**5576245 Tubulin beta chain in Aedes aegypti**

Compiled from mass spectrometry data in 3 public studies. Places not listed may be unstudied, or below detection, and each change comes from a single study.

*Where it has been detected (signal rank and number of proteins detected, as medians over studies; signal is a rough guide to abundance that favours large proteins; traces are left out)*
  Aag-2 cells (Aedes aegypti with Chikungunya virus): rank 22 of 1300 (1 study)
  Aag-2 cells: rank 26 of 1400 (1 study)
  testis (Aedes aegypti with Wolbachia pipientis): rank 41 of 2400 (1 study)
  embryo (Aedes aegypti with Wolbachia pipientis): rank 55 of 1000 (1 study)
  larva: rank 260 of 860 (1 study)